# Cricetulus griseus I79_013472 (Nascent polypeptide-associated complex subunit alpha, muscle-specific form)

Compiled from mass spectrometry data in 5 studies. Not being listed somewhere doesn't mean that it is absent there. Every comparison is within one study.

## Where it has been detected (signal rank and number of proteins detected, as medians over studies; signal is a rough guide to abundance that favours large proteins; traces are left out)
- CHO-K1GS cells | #140 of 4700 (1 study)
- CHO-K1 cells | #530 of 4400 (3 studies, 76 to 620)

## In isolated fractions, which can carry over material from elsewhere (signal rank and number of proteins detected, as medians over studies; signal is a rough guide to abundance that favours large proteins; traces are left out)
- CHO cells, subcellular fractions pooled | #330 of 4600 (1 study)
- CHO cells, culture medium | #240 of 1400 (1 study)